# PE O-17:1_22:5

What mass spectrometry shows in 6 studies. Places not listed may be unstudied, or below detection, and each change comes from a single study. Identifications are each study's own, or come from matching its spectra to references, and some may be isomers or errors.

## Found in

* HEK293 cells (Homo sapiens) | 1 study
* tongue (Homo sapiens) | 1 study
* blood (Homo sapiens) | 1 study
* adrenal gland (Mus musculus) | 1 study
* ear skin (Mus musculus) | 1 study
* skeletal muscle (Mus musculus) | 1 study
* lung airways (Mus musculus) | 1 study

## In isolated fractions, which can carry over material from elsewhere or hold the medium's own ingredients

* skeletal muscle, mitochondria (Mus musculus) | 1 study

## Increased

* human HCT 116 colon carcinoma cells | outer layer of 3D spheroid vs 2D monolayer | 1.6× (n=4)
* skeletal muscle of 8-10 week old male C57BL/6J mice | Fads2 knockout vs wild type | 1.6× (n=3)